== SAMM50, POTRA domain-containing protein, Felis catus ==

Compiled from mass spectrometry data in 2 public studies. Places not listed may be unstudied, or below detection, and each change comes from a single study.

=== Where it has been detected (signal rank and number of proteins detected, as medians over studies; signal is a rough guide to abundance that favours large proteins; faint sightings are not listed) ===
  renal cortex: no. 580 of 2600 (1 study)
  renal medulla: no. 710 of 2400 (1 study)
  skeletal muscle: no. 770 of 2100 (1 study)